Uncharacterized protein YdjI (ydjI) in Escherichia coli [P77704]

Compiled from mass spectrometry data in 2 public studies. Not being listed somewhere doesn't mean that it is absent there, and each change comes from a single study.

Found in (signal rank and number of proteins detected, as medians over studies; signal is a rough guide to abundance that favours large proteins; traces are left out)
cultured cells: no. 1900 of 2900 (1 study)

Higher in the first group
Escherichia coli BW25113 cells grown anaerobically in LB with nitrate; tusA deletion vs wild type: quantified only in ΔtusA (n=3)

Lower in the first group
Escherichia coli BW25113 cells grown anaerobically in LB with nitrate; 2,2'-dipyridyl (iron chelation) vs no chelator, in tusA deletion: quantified only in ΔtusA (n=3)